**LIM domain family (lim-8), Caenorhabditis elegans**

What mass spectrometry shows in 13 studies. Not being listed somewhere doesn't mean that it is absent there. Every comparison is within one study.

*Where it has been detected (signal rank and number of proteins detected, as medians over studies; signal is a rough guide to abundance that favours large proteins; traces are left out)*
whole organism  #2100 of 4500 (5 studies, 580 to 3200)
whole animal  #2600 of 5500 (2 studies, 2500 to 2700)
young adult  #3200 of 5200 (2 studies)

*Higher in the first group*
UV-B (60 mJ/cm2, 6 h) vs mock treatment [whole L1 larvae of Caenorhabditis elegans (wild type N2)]: 1.6-fold (n=5)
day 6 vs day 0, wild type [insoluble protein aggregates from Caenorhabditis elegans]: 1.9-fold (n=3)
day 15 vs day 1 of adulthood, wild type [whole adult C. elegans worms]: 1.5-fold (n=4)
adult day 12 vs adult day 2, both control RNAi [whole adult Caenorhabditis elegans worms fed E. coli HT115]: 1.5-fold (n=5)
200 µg/mL silica nanoparticles vs water mock control [whole 4-day-old adult Caenorhabditis elegans EG1285 unc-47p::GFP GABAergic reporter worms]: 1.8-fold (n=6)